# Oryza sativa Glutathione peroxidase (Os02g0664000) [Q6ESJ0]

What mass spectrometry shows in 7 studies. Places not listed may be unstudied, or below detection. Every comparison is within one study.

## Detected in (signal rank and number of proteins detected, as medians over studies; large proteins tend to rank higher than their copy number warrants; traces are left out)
  seed  no. 700 of 6000 (1 study)
  seedling  no. 690 of 4200 (1 study)
  cultured cells  no. 480 of 1900 (1 study)
  shoot (Oryza sativa with Rhizoctonia solani)  no. 970 of 4300 (1 study)
  shoot  no. 970 of 4300 (1 study)
  leaf  no. 1300 of 6800 (4 studies, 740 to 1800)

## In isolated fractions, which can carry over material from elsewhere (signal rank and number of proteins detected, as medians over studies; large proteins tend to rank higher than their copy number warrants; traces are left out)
  shoot, extracellular vesicles  no. 780 of 3900 (1 study)

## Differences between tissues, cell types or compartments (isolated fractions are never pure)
  seed vs leaf, in Oryza sativa: 3.1-fold higher (n=3)